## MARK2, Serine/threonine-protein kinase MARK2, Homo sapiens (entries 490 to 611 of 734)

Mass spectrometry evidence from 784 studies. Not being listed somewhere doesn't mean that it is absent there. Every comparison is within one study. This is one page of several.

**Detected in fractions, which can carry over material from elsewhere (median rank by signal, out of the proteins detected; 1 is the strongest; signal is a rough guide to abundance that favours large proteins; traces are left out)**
COLO 205 cells, extracellular vesicles — rank 590 of 2100 (1 study)
brain, sarkosyl-insoluble fraction — rank 680 of 2500 (1 study)
pancreatic cancer cell lines, cell surface — rank 900 of 3600 (1 study)
LAPC-4 cells, extracellular vesicles — rank 1200 of 5600 (1 study)
Jurkat cells, extracellular vesicles — rank 1200 of 4600 (1 study)
fibroblasts, organelles (Homo sapiens with Murine respirovirus) — rank 1600 of 6700 (1 study)
cerebral cortex, synaptoneurosomes — rank 1500 of 5400 (1 study)
fibroblasts, organelles — rank 1600 of 6700 (1 study)
spinal cord, synaptoneurosomes — rank 1500 of 5500 (1 study)

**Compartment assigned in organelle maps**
nucleus (UniProt gives cell membrane and cytoplasm) — U2OS cells, CFBE41o- cells
cytoplasm — MRC-5 cells, fibroblasts
plasma membrane — HFFF2 cells, fibroblasts

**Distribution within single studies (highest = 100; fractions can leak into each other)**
upper aerodigestive tract cancer cell lines 100, large intestine cancer cell lines 77, stomach cancer cell lines 73, breast cancer cell lines 73, down to prostate cancer cell lines 46
HCC1419 cells 100, T47D cells 63, MCF7 cells 61, SUM149PT cells 60, down to HCC1143 cells 50
Kupffer cells 100, hepatic stellate cells 65, liver sinusoidal endothelial cells 55, hepatocytes 11
HT-29 cells 100, induced pluripotent stem cells 63, RKO cells 53
KG-1a cells 100, KG-1 cells 78, SKM-1 cells 72, SET-2 cells 68, down to PL-21 cells 34
TALL-104 cells 100, CCRF-HSB-2 cells 60, P12-ICHIKAWA cells 56, COG-LL-355h cells 56, down to ALL-PO cells 30
TT cells 100, SU.86.86 cells 51, KYSE-270 cells 38, COR-L24 cells 38
SK-BR-3 cells membranes 100, PNT2 cells membranes 33, Caco-2 cells membranes 28
CAL-33 cells 100, HEK293T cells 84, SK-N-AS cells 57, Jurkat cells 44
PH5CH hepatocytes 100, HLE cells 92, Hep3B cells 92, HLF cells 74, down to SNU-387 cells 32
NCI-H1975 cells 100, MCF7 cells 87, LPS141 cells 82, A431 cells 78, down to Jurkat cells 30
Panc 10.05 cells 100, AsPC-1 cells 58, HPAC cells 47, PANC-1 cells 45, down to SW1990 cells 35
PH5CM-LTb1 cells 100, PH5CH cells 93, PH5CH-LTm cells 91, HLE cells 86, down to SNU-387 cells 30
fractions of MDA-MB-231 cells: small extracellular vesicles 100, motile vesicles 83, blebbisomes 67, large extracellular vesicles 49

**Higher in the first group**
10-week cortical organoids differentiated from human induced pluripotent stem cells vs human induced pluripotent stem cells (UCLiOO017-A-1 line) | cortical organoids (IDMA medium) vs undifferentiated iPSCs | 1.6× (n=3)
10-week cortical organoids differentiated from human induced pluripotent stem cells vs human induced pluripotent stem cells (UCLiOO017-A-1 line) | cortical organoids (BrainPhys medium) vs undifferentiated iPSCs | 1.7× (n=3)
human neural stem cells differentiated in culture for 14 days vs human neural stem cells in culture | 14 days of differentiation (PBS) vs undifferentiated | 1.5× (n=3)
esophageal biopsies from humans | Barrett's esophagus vs normal esophagus | 2.9× (n=5)
human HEK293 Flp-In T-REx cells | ILE-Deg-tFT expression vs no fusion protein | quantified only in ILE-Deg-tFT (n=4)
human hiPSC-derived Ngn2-induced neurons vs human hiPSCs | Ngn2-induced neurons (18 days) vs hiPSCs | 2.2× (n=2)
human iPSC-derived NGN2-induced glial-free excitatory neurons (igNeurons) differentiated from iPSCs | day 15 vs day 9 of differentiation | 1.6× (n=3)
human iPSC-derived NGN2-induced glial-free excitatory neurons (igNeurons) differentiated from iPSCs | day 40 neurons vs undifferentiated iPSCs | 1.6× (n=3)
human iPSC-derived cells carrying doxycycline-inducible NGN2, cultured feeder-free | day 14 of neuronal induction vs undifferentiated iPSCs | 1.6× (n=3)
human induced pluripotent stem cells differentiated into keratinocytes in culture | day 17 of differentiation vs day 0 | 1.5× (n=5)
human NGN3-inducible iPSC-derived neurons (NGN3m line) differentiated in culture | day 5 vs day 0 of doxycycline-induced NGN3 differentiation | 2.3× (n=3)
human NGN3-inducible iPSC-derived neurons (NGN3m line) differentiated in culture | day 5 vs day 3 of doxycycline-induced NGN3 differentiation | 2.1× (n=3)
human jejunal enteroids derived from adult stem cells | basal-out suspension culture vs Matrigel culture, both in differentiation medium for 6 days | 2× (n=4)
liver tissue from patients with hepatocellular carcinoma | hepatocellular carcinoma tumor vs adjacent non-tumor tissue | 1.6× (n=124)
human LUHMES cells differentiated towards neurons in culture | day 15 of differentiation vs day 0, wild type | 1.9× (n=3)
human MDA-MB-231 breast cancer cells vs human MCF-10A breast epithelial cells | MDA-MB-231 triple-negative breast cancer cells vs non-tumorigenic MCF-10A cells | 3.6× (n=9)
human primary myoblasts from quadriceps muscle | Zika virus Pf13 (48 h) vs mock-infected | quantified only in Pf13 48 h (n=3)
full-thickness skin biopsies from leg wounds of healthy older adults | 2 days after wounding vs 1 day after wounding | 1.4× (n=14)
full-thickness skin biopsies from leg wounds of healthy older adults | 7 days after wounding vs 1 day after wounding | 1.5× (n=14)
human SUM159 breast cancer cells | MZ1-resistant vs parental | 1.5× (n=4)
chromatin fraction of human U2OS cells | H2O2 (60 min) vs untreated | 1.5× (n=4)
human U937 promonocytic cells | prostratin vs untreated | 1.3× (n=3)

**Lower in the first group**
human 22Rv1 prostate cancer cells | PeS-9 (4 µM, 4 h) vs DMSO vehicle | 1.8× (n=3)
human A431 epidermoid carcinoma cells | gefitinib (48 h) vs untreated, both with BCL6 siRNA | 1.4× (n=3)
primary B cells isolated from human peripheral blood and cultured | EBV infection (4 days) vs uninfected | 1.5× (n=3)
primary B cells isolated from human peripheral blood and cultured | EBV infection (7 days) vs uninfected | 1.7× (n=3)
primary B cells isolated from human peripheral blood and cultured | EBV infection (14 days) vs uninfected | 1.7× (n=3)
primary B cells isolated from human peripheral blood and cultured | EBV infection (28 days) vs uninfected | 1.5× (n=3)
human HCCLM3 hepatocellular carcinoma cells | TGFB1 (10 ng/mL, 48 h) vs untreated | 1.6× (n=3)
human HEK293T cells | MG132 vs DMSO in complete medium | 1.7× (n=4)
induced hepatocytes differentiated from human iPSCs in culture vs human induced pluripotent stem cells | induced hepatocytes vs iPSCs, both control | 1.5× (n=5)
human induced pluripotent stem cells 201B7 vs human dermal fibroblasts HDF1388 in culture | iPSC 201B7 vs parental dermal fibroblasts | 3.2× (n=3)
human KOLF2.1J iPSCs differentiated into neurons in culture | day 3 of neuronal differentiation vs undifferentiated iPSCs | 1.5× (n=5)
lysosomes isolated by Lyso-IP from human K562 CRISPRi cells (total lysosomal extract) | ATP6V1E1 knockdown vs non-targeting control | 1.6× (n=3)
immortalized human KM155C25 skeletal muscle satellite cells | differentiation day 3 (72 h) vs proliferating myoblasts (day -1) | 1.3× (n=3)
immortalized human KM155C25 skeletal muscle satellite cells | differentiation day 4 (96 h) vs proliferating myoblasts (day -1) | 1.4× (n=3)
human MCF10A cells | TGF-β1 (10 days) vs untreated | 1.3× (n=2)
mitochondria isolated from human MCF-7 cells | hypoxia (1% O2) vs normoxia | 2.4×
laser-microdissected cells from formalin-fixed prostate tissue of a patient with signet ring cell carcinoma | signet ring carcinoma cells vs non-cancerous epithelial cells | 1.6× (n=3)
in vitro differentiated human SGBS adipocytes | 10 µM TBBPA vs DMSO (8 days) | 1.5× (n=4)
human SH-SY5Y neuroblastoma cells | retinoic acid (7 days) vs vehicle | quantified only in vehicle 7 d (n=3)
human SK-MEL-2 melanoma cells | CDS2 knockout vs control sgRNA | 1.5× (n=4)
human SW620 colorectal cancer cells | oxaliplatin vs untreated, both with OGT knockdown | 4.1× (n=3)

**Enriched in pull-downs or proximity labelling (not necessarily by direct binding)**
anti-HA pull-downs from human A549 cells expressing HA-tagged viral proteins | HA-SARS-CoV ORF9b pull-down vs control pull-down | 7.2× (n=4)
PhastID proximity-labeling streptavidin pull-downs from human A549 cells | KRAS G12D PhastID pull-down vs no-bait control | 6.6× (n=3)
streptavidin pull-downs of biotinylated proteins from CD9-knockout human A549 lung epithelial cells | CD9-TurboID vs cytosolic TurboID, 30 min biotin | quantified only in CD9 uninfected 30 min (n=3)
streptavidin pull-downs of biotinylated proteins from CD9-knockout human A549 lung epithelial cells | CD9-TurboID vs cytosolic TurboID, 60 min biotin | quantified only in CD9 uninfected 60 min (n=3)
streptavidin pull-downs of biotinylated proteins from CD9-knockout human A549 lung epithelial cells | CD9-TurboID vs cytosolic TurboID, 240 min biotin | quantified only in CD9 uninfected 240 min (n=3)
RNA probe (GGACU RRACH motif) pull-downs from lysates of activated human T cells | m6A-methylated RRACH probe vs unmethylated probe | 2.2× (n=2, technical repeats)
streptavidin pull-downs from human cells expressing MyrPalm-BirA* | biotin vs no biotin in MyrPalm-BirA* cells | quantified only in MyrPalm plus biotin (n=4)
streptavidin pull-downs from human cells expressing MyrPalm-BirA* vs streptavidin pull-downs from human cells expressing BirA* | MyrPalm-BirA* with biotin vs non-targeted BirA* | quantified only in MyrPalm plus biotin (n=3)
streptavidin bead pull-downs from lysates of differentiated human KM571 muscle cells | LNA phosphorothioate SSO pull-down vs beads alone | quantified only in LNA SSO (n=3)
streptavidin bead pull-downs from lysates of differentiated human KM571 muscle cells | 2'MOE phosphorothioate SSO pull-down vs beads alone | quantified only in 2'MOE SSO (n=3)
streptavidin bead pull-downs from lysates of differentiated human KM571 muscle cells | tcDNA phosphorothioate SSO pull-down vs beads alone | quantified only in tcDNA SSO (n=3)
streptavidin bead pull-downs from lysates of differentiated human KM571 muscle cells | tcDNA TSB-C1 pull-down vs beads alone | quantified only in tcDNA TSB-C1 (n=3)
streptavidin bead pull-downs from lysates of differentiated human KM571 muscle cells | tcDNA TSB-T3 pull-down vs beads alone | quantified only in tcDNA TSB-T3 (n=3)
tagged-bait pull-downs from human Flp-In T-REx 293 cells | ADAR1 p110 wild-type bait vs GFP control bait, interferon treated | 14× (n=3)
anti-ARID1A co-immunoprecipitations from human HBLAK urothelial cells | ARID1A antibody pull-down vs IgG control | quantified only in ARID1A IP (n=3)
BirA*-FLAG bait BioID streptavidin pull-downs from human Flp-In T-REx 293 cells | Kir2.1 wild-type BioID vs transmembrane control BioID | quantified only in Kir2.1 WT (n=3)
BirA*-FLAG bait BioID streptavidin pull-downs from human Flp-In T-REx 293 cells | Kir2.1 Δ314-315 mutant BioID vs transmembrane control BioID | quantified only in Kir2.1 mutant (n=3)
streptavidin pull-downs from human Flp-In T-REx HEK293 cells expressing BirA* fusion proteins, treated with tetracycline and biotin | EPHB6-BirA*-FLAG pull-down vs YFP-BirA*-FLAG control | 12× (n=3)
streptavidin pull-downs of biotinylated proteins from human HEK293 cells | TurboID-CFTR WT pull-down vs non-transfected cells | 3.9× (n=4)
streptavidin pull-downs of biotinylated proteins from human HEK293 cells expressing split-TurboID constructs | RAB5C-SAMM50 split-TurboID vs SAMM50 C-terminal half alone, both with Twinkle K319E expression | quantified only in RAB5C-SAMM50 split (n=4)
streptavidin pull-downs of miniTurbo proximity labelling in human Flp-In T-REx 293 cells | LYN-miniTurbo pull-down vs GFP-miniTurbo, both DMSO | 4.8× (n=3)
GFP-Trap pull-downs from human HEK293 cells overexpressing EGFP-tagged constructs | EGFP-MAST1 truncation mast27 pull-down vs EGFP alone | 31× (n=3)
GFP-Trap pull-downs from human HEK293 cells overexpressing EGFP-tagged constructs | EGFP-MAST1 truncation mast116 pull-down vs EGFP alone | 48× (n=3)
GFP-Trap pull-downs from human HEK293 cells overexpressing EGFP-tagged constructs | EGFP-MAST1 truncation mast168 pull-down vs EGFP alone | 29× (n=3)
anti-FLAG pull-downs from human HEK293T cells | FLAG-SCRIB pull-down vs control pull-down | 13× (n=9)
XO44 probe pull-downs from human HEK293T cells | XO44 probe pull-down vs no-probe control | 4.9× (n=2)
XO44 kinase-probe pull-downs from human HEK293T cells | XO44 probe vs no probe | 40× (n=2)
BioID streptavidin pull-downs from human HEK293T cells | TRMT112-BirA* pull-down vs BirA* alone | 2.7× (n=5)
BioID streptavidin pull-downs from human HEK293T cells | TRMT112-BirA* pull-down vs eGFP-BirA* | 3.6× (n=5)
streptavidin pull-downs from human HEK293 T-REx cells expressing BirA*-FLAG fusions, induced with tetracycline and treated with biotin | EPHA2-BirA*-FLAG BioID vs YFP-BirA*-FLAG control | 8.6× (n=3)
anti-FLAG pull-downs from human HKE3 colon cancer cells | FLAG-MAPK1 pull-down vs empty vector pull-down | 2.4× (n=6)
streptavidin pull-downs from human HLF hepatocellular carcinoma cells expressing doxycycline-induced BirA-tagged proteins | BirA-alpha-catenin pull-down vs BirA empty vector | quantified only in BirA-CTNNA1 (n=3)
GFP-Trap pull-downs from human hTERT-RPE1 cells stably expressing GFP-WDFY2 vs GFP-Trap pull-downs from human hTERT-RPE1 cells stably expressing GFP | GFP-WDFY2 pull-down vs GFP alone | quantified only in GFP-WDFY2 (n=3)
RNA-binding protein pull-downs from human Jurkat T cells co-incubated with EVs from RBE cells | EV RNA-tagged pull-down vs control, 3 h co-incubation | quantified only in EV RNA 3 h (n=3)
RNA-binding protein pull-downs from human Jurkat T cells co-incubated with EVs from RBE cells | EV RNA-tagged pull-down vs control, 5 h co-incubation | quantified only in EV RNA 5 h (n=3)
streptavidin pull-downs of biotinylated proteins from human Jurkat T cells | Kv1.3-TurboID fusion pull-down vs non-TurboID control pull-down | quantified only in Kv1.3-TurboID (n=3)
streptavidin pull-downs with biotinylated monobodies from human K562 cell lysate | AS25 monobody pull-down vs HA4 Y87A control monobody pull-down | 16× (n=3)
XO44 probe pull-downs from human MV4-11 cells | XO44 probe vs no-probe vehicle | quantified only in Probe only (n=2)
RNA pull-downs from differentiated primary human skeletal muscle myotubes | TMEM9B-AS1 RNA pull-down vs negative control RNA pull-down | quantified only in TMEM9B-AS1 RNA (n=3)
streptavidin pull-downs from a human pancreatic cell line (KP4, Suit-2 or h6c7) expressing BirA* constructs | BirA*-KRasG12V pull-down vs BirA* alone, cells on plastic dishes | 9.4× (n=3)
StcE E447D mucin pull-downs from human SK-BR-3 breast cancer cell lysate vs human SK-BR-3 breast cancer cell lysate | StcE E447D pull-down vs unenriched lysate | 11× (n=3)
nucleic acid affinity pull-downs from lysates of human THP-1 cells | poly(I:C) vs poly(C) | quantified only in poly(I:C) (n=4)
anti-ARID1A co-immunoprecipitations from human UROtsa urothelial cells | ARID1A antibody pull-down vs IgG control | 16× (n=3)

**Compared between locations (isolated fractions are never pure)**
Homo sapiens | hepatic stellate cells vs hepatocytes | 6.3× higher (n=3)
Homo sapiens | HepG2 cells vs PH5CH hepatocytes | 2.8× lower (n=3)
Homo sapiens | HT-29 cells vs iPSCs | 1.6× higher (n=3)
Homo sapiens | HUVECs vs iPSCs | 2.2× lower (n=3)
Homo sapiens iPSC-derived cortical neurons | neurites vs somata, wild-type ZNF804A | 1.8× higher (n=5)
Homo sapiens | liver sinusoidal endothelial cells vs hepatocytes | 5.2× higher (n=3)
human SW480 colorectal cancer cells | small extracellular vesicles vs cell lysate | quantified only in SW480 sEV (n=3)
human SW480 colorectal cancer cells | large extracellular vesicles vs cell lysate | quantified only in SW480 lEV (n=3)
human SW620 colorectal cancer cells | small extracellular vesicles vs cell lysate | quantified only in SW620 sEV (n=3)
human SW620 colorectal cancer cells | large extracellular vesicles vs cell lysate | quantified only in SW620 lEV (n=3)